NARS2 (Asparaginyl-tRNA synthetase 2, mitochondrial), Chlorocebus sabaeus

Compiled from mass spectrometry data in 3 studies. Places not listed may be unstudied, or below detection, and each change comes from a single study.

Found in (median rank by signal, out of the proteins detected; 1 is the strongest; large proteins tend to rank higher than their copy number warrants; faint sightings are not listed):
- Vero E6 cells [#2700 of 6100 (1 study)]
- Vero E6 cells (Chlorocebus sabaeus with Severe acute respiratory syndrome coronavirus 2) [#2700 of 5300 (2 studies, 2500 to 2800)]
- COS-7 cells [#4000 of 7900 (1 study)]